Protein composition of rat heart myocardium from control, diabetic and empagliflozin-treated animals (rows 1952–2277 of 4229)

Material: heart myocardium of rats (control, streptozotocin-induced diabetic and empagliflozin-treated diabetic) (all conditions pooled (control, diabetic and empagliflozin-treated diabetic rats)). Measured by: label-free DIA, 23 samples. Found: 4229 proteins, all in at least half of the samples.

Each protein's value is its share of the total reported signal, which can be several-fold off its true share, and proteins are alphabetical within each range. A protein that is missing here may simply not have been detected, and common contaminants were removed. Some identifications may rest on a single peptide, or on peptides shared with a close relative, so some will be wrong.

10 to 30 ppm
Gene name,Name
Aip,AH receptor-interacting protein
Aox3,Aldehyde oxidase 3
B2RZB6,
Camk2b,Calcium/calmodulin-dependent protein kinase type II subunit beta
Cd48,CD48 antigen
D4A7F2,
Ddx46,Probable ATP-dependent RNA helicase DDX46
Derl1,Derlin
Dpep1,Dipeptidase 1
Eif3d,Eukaryotic translation initiation factor 3 subunit D
Elavl1,ELAV-like protein 1
Epb41l2,Erythrocyte membrane protein band 4.1-like 2
Ephx1,Epoxide hydrolase 1
Ganab,Glucosidase II alpha subunit
Gga2,"Golgi associated, gamma adaptin ear containing, ARF binding protein 2"
Gnpda1,Glucosamine-6-phosphate isomerase
Hip1,Huntingtin interacting protein 1
Hnrnph2,Heterogeneous nuclear ribonucleoprotein H2
Isca1,"Iron-sulfur cluster assembly 1 homolog, mitochondrial"
Kpna2,Importin subunit alpha
LOC108352348,Glyceraldehyde-3-phosphate dehydrogenase
Lrrc10,Leucine-rich repeat-containing protein 10
Mat2b,Methionine adenosyltransferase 2 subunit beta
Mrpl58,Mitochondrial ribosomal protein L58
Ppm1k,Protein phosphatase Mn(2+)-dependent 1K
Ppp2r3a,"Protein phosphatase 2, regulatory subunit B'', alpha"
Prkag1,5'-AMP-activated protein kinase subunit gamma-1
Rdh13,NADP-retinol dehydrogenase
Retsat,"All-trans-retinol 13,14-reductase"
Rragc,Ras-related GTP-binding protein
Rrbp1,Ribosome-binding protein 1
Septin9,Septin-9
Smap2,Smap2 protein
Sparcl1,SPARC-like protein 1
Srsf6,Serine/arginine-rich splicing factor 6
Stxbp3,Syntaxin binding protein 3
Sult1a1,Sulfotransferase 1A1
Tmed5,Transmembrane emp24 domain-containing protein 5
Tmem30a,Cell cycle control protein
Twf1,Twinfilin-1
Uggt1,UDP-glucose:glycoprotein glucosyltransferase 1
Vps36,Vacuolar protein-sorting-associated protein 36
Wasl,Actin nucleation-promoting factor WASL

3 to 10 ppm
Gene,Name
A0A0G2K3V4,
A0A0G2K7X7,
Abcb10,"ATP-binding cassette sub-family B member 10, mitochondrial"
Abce1,ATP binding cassette subfamily E member 1
Abcg3l2,"ATP-binding cassette, subfamily G (WHITE), member 3-like 3"
Abhd10,"Palmitoyl-protein thioesterase ABHD10, mitochondrial"
Acaa1a,"3-ketoacyl-CoA thiolase A, peroxisomal"
Acadsb,"Short/branched chain specific acyl-CoA dehydrogenase, mitochondrial"
Ada,Adenosine deaminase
Add3,Gamma-adducin
Adh1,Alcohol dehydrogenase 1
Adprs,ADP-ribosylhydrolase ARH3
Ahcyl1,S-adenosylhomocysteine hydrolase-like protein 1
Alkbh3,Alpha-ketoglutarate-dependent dioxygenase alkB homolog 3
Ampd3,AMP deaminase 3
Angel2,Angel homolog 2
Apoc1,Apolipoprotein C-I
Apom,Apolipoprotein M
Appl1,"Adaptor protein, phosphotyrosine interacting with PH domain and leucine zipper 1"
Arcn1,Coatomer subunit delta
Arhgef1,Rho guanine nucleotide exchange factor 1
Armc10,Armadillo repeat-containing protein 10
Arpc1a,Actin-related protein 2/3 complex subunit 1A
Asrgl1,Isoaspartyl peptidase/L-asparaginase
Atp6v1f,V-type proton ATPase subunit F
B0BNC9,Quinone oxidoreductase-like protein 2
B2RYT4,
B5DF74,
Bcap29,B-cell receptor-associated protein
Bckdk,Branched-chain alpha-ketoacid dehydrogenase kinase
Bst1,ADP-ribosyl cyclase/cyclic ADP-ribose hydrolase 2
Bub3,BUB3 mitotic checkpoint protein
C5,Complement C5
Cab39,Calcium binding protein 39
Cbr3,Carbonyl reductase [NADPH] 3
Cbx1,Chromobox 1
Ccar1,Cell division cycle and apoptosis regulator protein 1
Ccdc25,Coiled-coil domain-containing protein 25
Cd63,CD63 antigen
Cdh5,Cadherin-5
Cebpzos,CEBPZ opposite strand
Ces1dl1,Carboxylic ester hydrolase
Chmp5,Charged multivesicular body protein 5
Chpt1,Cholinephosphotransferase 1
Ciapin1,Anamorsin
Cmpk2,"UMP-CMP kinase 2, mitochondrial"
Cnih4,Cornichon family member 4
Coa7,Cytochrome c oxidase assembly factor 7
Col18a1,Collagen type XVIII alpha 1 chain
Commd2,COMM domain containing 2
Copb2,Coatomer subunit beta'
Cops5,COP9 signalosome complex subunit 5
Coro1c,Coronin
Cpt1a,"Carnitine O-palmitoyltransferase 1, liver isoform"
Crbn,Protein cereblon
Csnk2b,Casein kinase II subunit beta
Cspg4,Chondroitin sulfate proteoglycan 4
Cstf2,Cleavage stimulation factor subunit 2
Ctps1,CTP synthase
Ctsl,Procathepsin L
Cul2,Cullin 2
Cul5,Cullin-5
Cyfip1,Cytoplasmic FMR1-interacting protein
D3ZV91,
D3ZW47,
D4A2D8,
Dek,Protein DEK
Dhodh,"Dihydroorotate dehydrogenase (quinone), mitochondrial"
Dis3l2,DIS3-like exonuclease 2
Dlg1,Disks large homolog 1
Dpm1,Dolichol-phosphate mannosyltransferase subunit 1
Echdc1,Ethylmalonyl-CoA decarboxylase
Ecm1,Extracellular matrix protein 1
Efhd1,"EF-hand domain family, member D1"
Egln1,Egl nine homolog 1
Eif1ax,Eukaryotic translation initiation factor 4C
Eif3g,Eukaryotic translation initiation factor 3 subunit G
Eif3l,Eukaryotic translation initiation factor 3 subunit L
Eif3m,Eukaryotic translation initiation factor 3 subunit M
Elp1,Elongator complex protein 1
Emc1,ER membrane protein complex subunit 1
Emc7,Endoplasmic reticulum membrane protein complex subunit 7
Enpep,Aminopeptidase
Epm2aip1,EPM2A interacting protein 1
Eri3,ERI1 exoribonuclease family member 3
Exosc8,Exosome complex component RRP43
F1LN59,
F9,Coagulation factor IX
Fam136a,Protein FAM136A
Fam185a,"Family with sequence similarity 185, member A"
Fbln1,Fibulin-1
Fdx2,"Ferredoxin-2, mitochondrial"
Fkbp4,Peptidyl-prolyl cis-trans isomerase FKBP4
Flot1,Flotillin-1
Fmo1,Flavin-containing monooxygenase 1
Fn3k,protein-ribulosamine 3-kinase
Fn3krp,protein-ribulosamine 3-kinase
Foxred1,FAD-dependent oxidoreductase domain-containing protein 1
Fubp1,Far upstream element-binding protein 1
Fubp3,Far upstream element binding protein 3
Gadd45gip1,Large ribosomal subunit protein mL64
Galk2,N-acetylgalactosamine kinase
Galt,Galactose-1-phosphate uridylyltransferase
Gatc,"Glutamyl-tRNA(Gln) amidotransferase subunit C, mitochondrial"
Gmps,GMP synthase [glutamine-hydrolyzing]
Gnao1,Guanine nucleotide-binding protein G(o) subunit alpha
Gnaq,Guanine nucleotide-binding protein G(q) subunit alpha
Gng5,Guanine nucleotide-binding protein G(I)/G(S)/G(O) subunit gamma-5
Gpam,"Glycerol-3-phosphate acyltransferase 1, mitochondrial"
Grhpr,Glyoxylate reductase/hydroxypyruvate reductase
Hacd2,Very-long-chain (3R)-3-hydroxyacyl-CoA dehydratase
Hax1,HCLS1-associated protein X-1
Hmbs,Porphobilinogen deaminase
Hmox2,Heme oxygenase 2
Homer1,Homer protein homolog 1
Hopx,Homeodomain-only protein
Hpcal1,Hippocalcin-like protein 1
Hsbp1,Heat shock factor-binding protein 1
Hspa4l,Heat shock 70 kDa protein 4L
Icmt,Protein-S-isoprenylcysteine O-methyltransferase
Igf2r,Cation-independent mannose-6-phosphate receptor
Ilf2,Interleukin enhancer-binding factor 2
Itga1,Integrin alpha-1
Jagn1,Protein jagunal homolog 1
Jchain,Joining chain of multimeric IgA and IgM
Jpt1,Jupiter microtubule associated homolog 1
Kank1,KN motif and ankyrin repeat domains 1
Khdrbs1,"KH domain-containing, RNA-binding, signal transduction-associated protein 1"
Klhl31,Kelch-like protein 31
Kpna1,Importin subunit alpha-5
Lars2,leucine--tRNA ligase
Lims2,LIM and senescent cell antigen-like-containing domain protein
Luc7l3,Luc7-like protein
Lyrm9,LYR motif-containing protein 9
M0R3V4,
Mapre1,Microtubule-associated protein RP/EB family member 1
Mat2a,S-adenosylmethionine synthase
Mcam,Cell surface glycoprotein MUC18
Mecp2,Methyl-CpG-binding protein 2
Mfn2,Mitofusin-2
Mmaa,Metabolism of cobalamin associated A
Mogs,Mannosyl-oligosaccharide glucosidase
Mpp1,55 kDa erythrocyte membrane protein
Mrpl1,Large ribosomal subunit protein uL1m
Mrpl10,Large ribosomal subunit protein uL10m
Mrpl13,Mitochondrial ribosomal protein L13
Mrpl15,Mitochondrial ribosomal protein L15
Mrpl16,Large ribosomal subunit protein uL16m
Mrpl2,Large ribosomal subunit protein uL2m
Mrpl24,Large ribosomal subunit protein uL24m
Mrpl28,Large ribosomal subunit protein bL28m
Mrpl30,Large ribosomal subunit protein uL30m
Mrpl38,Large ribosomal subunit protein mL38
Mrpl4,Large ribosomal subunit protein uL4m
Mrpl53,Large ribosomal subunit protein mL53
Mrps11,Mitochondrial ribosomal protein S11
Mrps16,Small ribosomal subunit protein bS16m
Mrps24,Mitochondrial ribosomal protein S24
Mrps26,Small ribosomal subunit protein mS26
Mrps30,Mitochondrial ribosomal protein S30
Mrps5,Small ribosomal subunit protein uS5m
Msrb3,Peptide-methionine (R)-S-oxide reductase
Mt-atp6,ATP synthase F(0) complex subunit a
Myg1,MYG1 exonuclease
Myl9,Myosin regulatory light polypeptide 9
Naga,Alpha-N-acetylgalactosaminidase
Nap1l1,Nucleosome assembly protein 1-like 1
Naprt,Nicotinate phosphoribosyltransferase
Ndrg4,NDRG family member 4
Ndufaf5,"Arginine-hydroxylase NDUFAF5, mitochondrial"
Nherf2,Na(+)/H(+) exchange regulatory cofactor NHE-RF
Niban1,Protein Niban 1
Nppa,Natriuretic peptides A
Nrdc,Nardilysin
Nubpl,Iron-sulfur cluster transfer protein NUBPL
Nudt13,"NAD(P)H pyrophosphatase NUDT13, mitochondrial"
Obscurin,Obscurin
Oplah,5-oxoprolinase
Osbp,Oxysterol-binding protein
Osbpl9,Oxysterol-binding protein
Osgep,tRNA N6-adenosine threonylcarbamoyltransferase
Oxa1l,"OXA1L, mitochondrial inner membrane protein"
P01805,Ig heavy chain V region IR2
Pak2,Serine/threonine-protein kinase PAK 2
Pam16,Presequence translocase associated motor 16
Parp1,Poly [ADP-ribose] polymerase 1
Pdia4,Protein disulfide-isomerase A4
Pef1,Peflin
Penk,Proenkephalin-A
Pfdn1,Prefoldin subunit 1
Pitpna,Phosphatidylinositol transfer protein alpha isoform
Pkml1,Pyruvate kinase
Pon1,Serum paraoxonase/arylesterase 1
Ppcs,Phosphopantothenate--cysteine ligase
Ppgb,Carboxypeptidase
Prepl,Prolyl endopeptidase-like
Prkag2,Protein kinase AMP-activated non-catalytic subunit gamma 2
Prkg2,cGMP-dependent protein kinase 2
Prmt1,Protein arginine N-methyltransferase 1
Prob1,Proline-rich basic protein 1
Psmf1,Proteasome inhibitor PI31 subunit
Ptgis,Prostacyclin synthase
Pxmp2,Peroxisomal membrane protein 2
Pycard,PYD and CARD domain containing
Q38PF9,AHNAK 1
Q5RJK6,
Q5XI86,
Q5XIL4,
Qki,KH domain-containing RNA-binding protein QKI
Rab4a,Ras-related protein Rab-4A
Ranbp1,RAN binding protein 1
Rbm24,RNA-binding protein 24
Rbp4,Retinol-binding protein 4
Rcn1,Reticulocalbin-1
Rdh14,Retinol dehydrogenase 14
Rexo2,"Oligoribonuclease, mitochondrial"
Ripor1,Rho family-interacting cell polarization regulator 1
Rpia,Ribose-5-phosphate isomerase
Rpl37a,Large ribosomal subunit protein eL43
Ruvbl1,RuvB-like 1
Sardh,"Sarcosine dehydrogenase, mitochondrial"
Sbds,Ribosome maturation protein SBDS
Scn5a,Sodium channel protein type 5 subunit alpha
Scpep1,Retinoid-inducible serine carboxypeptidase
Sdcbp,Syntenin-1
Selenom,Selenoprotein M
Septin4,Septin-4
Septin8,Septin
Serping1,Plasma protease C1 inhibitor
Sf3b2,"Splicing factor 3b, subunit 2"
Slc25a10,Mitochondrial dicarboxylate carrier
Slc25a15,Mitochondrial ornithine transporter 1
Slc25a19,Mitochondrial thiamine pyrophosphate carrier
Sltm,SAFB-like transcription modulator
Smim26,Small integral membrane protein 26
Snx2,Sorting nexin-2
Snx3,Sorting nexin-3
Srm,Spermidine synthase
Srp9,Signal recognition particle 9 kDa protein
Ssb,Lupus La protein homolog
Ssr4,Translocon-associated protein subunit delta
Strbp,Spermatid perinuclear RNA-binding protein
Strn3,Striatin-3
Sts,Steryl-sulfatase
Stt3a,Dolichyl-diphosphooligosaccharide--protein glycosyltransferase subunit STT3A
Stxbp6,Syntaxin-binding protein 6
Sugt1,Protein SGT1 homolog
Svil,Supervillin
Syngr1,Synaptogyrin-1
Syp,Synaptophysin
Tbc1d4,TBC1 domain family member 4
Tbcb,Tubulin-folding cofactor B
Tcerg1,Transcription elongation regulator 1
Tfg,TRK-fused gene protein
Thbs1,Thrombospondin-1
Them7,Thioesterase superfamily member 7
Thnsl1,Threonine synthase-like 1
Thop1,Thimet oligopeptidase
Tiprl,TIP41-like protein
Tm9sf2,Transmembrane 9 superfamily member 2
Tmed4,Tmed4 protein
Tmem33,Transmembrane protein 33
Tmem88,Transmembrane protein 88
Tmx3,Protein disulfide-isomerase TMX3
Tnpo1,Transportin-1
Tppp3,Tubulin polymerization-promoting protein family member 3
Trappc2b,Trafficking protein particle complex subunit 2B
Trim21,E3 ubiquitin-protein ligase TRIM21
Tsg101,Tumor susceptibility gene 101 protein
Ttc39c,Tetratricopeptide repeat protein 39C
Ttc7b,Tetratricopeptide repeat protein 7B
Tubgcp3,Tubulin gamma complex component 3
U2af2,Splicing factor U2AF subunit
Ube2i,SUMO-conjugating enzyme UBC9
Ubfd1,Ubiquitin family domain containing 1
Usp4,Ubiquitin carboxyl-terminal hydrolase 4
Vps25,Vacuolar protein-sorting-associated protein 25
Wbp2,WW domain binding protein 2
Xpnpep3,Xaa-Pro aminopeptidase 3
Xpo1,Exportin-1
Yes1,Tyrosine-protein kinase
Zfp330,Zinc finger protein 330
Znrd2,Zinc ribbon domain containing 2